# Escherichia coli biofilm organic acids at 0.25% versus 0.01% magnesium sulfate

Escherichia coli was cultured for 72 h in CFA medium to form biofilms, with magnesium sulfate at 0.25% or 0.01% (w/v). Higher Mg2+ is reported to suppress biofilm formation. Biofilm pellets were extracted with methanol and acetonitrile and profiled by targeted negative-ion LC-MS/MS.

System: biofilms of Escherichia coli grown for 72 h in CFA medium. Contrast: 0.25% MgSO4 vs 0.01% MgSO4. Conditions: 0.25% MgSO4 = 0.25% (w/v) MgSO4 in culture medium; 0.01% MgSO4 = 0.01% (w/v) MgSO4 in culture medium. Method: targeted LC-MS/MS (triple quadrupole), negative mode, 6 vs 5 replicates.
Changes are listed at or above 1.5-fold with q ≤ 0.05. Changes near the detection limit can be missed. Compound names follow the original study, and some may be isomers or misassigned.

Of 21 compounds tested, 1 was higher and 4 lower in “0.25% MgSO4” than in “0.01% MgSO4”.

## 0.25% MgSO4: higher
cis-Aconitic acid | 1.7×, 6/6 agree

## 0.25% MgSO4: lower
Fumaric acid | 11×, 6/6 agree
Glutaric acid | 2.6×, 6/6 agree
Phenyllactic acid | 2.4×, 6/6 agree
Citramalic acid | 1.6×, 6/6 agree

With more magnesium, fumarate falls about tenfold while cis-aconitate rises, so two tricarboxylic acid cycle intermediates move in opposite directions. Glutarate and phenyllactate, the latter a product of phenylalanine metabolism, are also lower.